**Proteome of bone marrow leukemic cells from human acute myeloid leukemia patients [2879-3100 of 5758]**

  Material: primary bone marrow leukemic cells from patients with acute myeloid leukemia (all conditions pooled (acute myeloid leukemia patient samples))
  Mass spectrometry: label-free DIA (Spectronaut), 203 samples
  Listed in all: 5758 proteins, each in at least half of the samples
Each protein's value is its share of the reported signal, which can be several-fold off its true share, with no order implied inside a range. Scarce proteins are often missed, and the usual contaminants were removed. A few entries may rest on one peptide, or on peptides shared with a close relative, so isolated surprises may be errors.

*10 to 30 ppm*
  ABCB10
  ABCB7
  ABHD12
  ACP3
  ADSL
  AGPAT5
  AK4
  AKAP17A
  ALDH7A1
  ALG3
  ANKFY1
  AP1G1
  AP3M1
  APOBEC3C
  AQR
  ARF6
  ARHGAP18
  ARL6IP6
  ATP6V0A1
  ATP6V1D
  BIN1
  BLOC1S5
  BPNT2
  BUD13
  CARD9
  CCDC9
  CCDC97
  CD34
  CDK5
  CEBPA
  CEBPE
  CFD
  CHD1L
  CIAO2B
  CPSF3
  CXorf38
  DDX50
  DDX54
  DMAP1
  DNAJA3
  DNAJB6
  DNAJC3
  EIF3M
  EMC3
  EMG1
  ERI3
  EXOC1
  F2
  FAM107B
  FKBP15
  FLAD1
  FNBP4
  GAPVD1
  GCLC
  GET4
  GGA1
  GLA
  GMDS
  GNPDA1
  GTF2B
  GTF3C2
  GTF3C4
  HBS1L
  HDDC2
  HDLBP
  HPF1
  HSD17B8
  ICAM1
  IDE
  IFT27
  ILKAP
  IMP3
  ISOC2
  ITGA6
  KAT7
  KLC4
  KPNA1
  KPNA3
  LARP4B
  LARS2
  LDAH
  LMF2
  LSM12
  LSM14B
  LUC7L
  LUM
  LXN
  LYSMD2
  MAN2B2
  MAPK3
  MARCHF5
  MBD1
  MCRIP1
  MEMO1
  MEPCE
  Mgu
  MIA2
  MMUT
  MORF4L1
  MRPL1
  MRPL18
  MRPL39
  MRPL44
  MRPL55
  MRPS18A
  MRPS6
  MT-CO3
  NACC1
  NCKAP1L
  NDUFAF4
  NELFA
  NFIC
  NFU1
  NLN
  NSUN4
  NUDT19
  NUDT2
  NUMB
  NUP54
  OMA1
  ORM2
  PAIP1
  PAXBP1
  PCYT2
  PDE12
  PDHX
  PHYKPL
  PIGT
  PLEKHF2
  POLD2
  POLR2A
  POLR2L
  POP1
  POU2F1
  PPIE
  PPIG
  PPIL4
  PPIP5K2
  PPM1B
  PPOX
  PPP4R2
  PPP4R3B
  PRRC2C
  PSTPIP1
  PTER
  QPCTL
  RAB3GAP1
  RAB9A
  RALBP1
  RCN2
  RETREG3
  RILPL2
  RIOX1
  RPA2
  RPP30
  RPS6KA5
  RSF1
  RUNX3
  SAMSN1
  SBDS
  SCRN2
  SERPING1
  SH3GL1
  SKIC2
  SLC25A12
  SLC25A15
  SLC25A46
  SLC66A3
  SMAD2
  SMIM11
  SMIM24
  SMNDC1
  SNX17
  SP1
  SPG21
  SRPK1
  SS18
  STARD3NL
  STAT6
  STRN4
  SYMPK
  SYTL1
  TBC1D15
  TBL3
  TBRG4
  TEX264
  TFIP11
  THEMIS2
  THOC5
  TMBIM6
  TMED3
  TMEM87B
  TMEM97
  TPD52
  TPSB2/TPSAB1
  TRAPPC6B
  TREML1
  TTC19
  TTC9C
  UBASH3B
  UBE2G1
  UBE3A
  UNC93B1
  USP11
  USP47
  VIRMA
  VPS11
  VPS16
  VPS18
  VPS25
  VTI1A
  WASH6P
  WDR26
  WDR36
  WDR74
  XPOT
  XRCC4
  YME1L1
  YTHDC2
  ZEB2
  ZFP91
  ZW10